Sus scrofa CSNK1G3 – non-specific serine/threonine protein kinase

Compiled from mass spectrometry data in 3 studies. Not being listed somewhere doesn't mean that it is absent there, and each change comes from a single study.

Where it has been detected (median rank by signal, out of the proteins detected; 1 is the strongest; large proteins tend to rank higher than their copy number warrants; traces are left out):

lung	rank 3100 of 6100 (1 study)
cerebral cortex	rank 2700 of 4600 (1 study)
caudate nucleus	rank 3400 of 5100 (1 study)

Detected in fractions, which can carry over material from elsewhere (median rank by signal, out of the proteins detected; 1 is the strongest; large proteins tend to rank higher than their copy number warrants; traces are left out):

seminal plasma, extracellular vesicles	rank 480 of 1800 (1 study)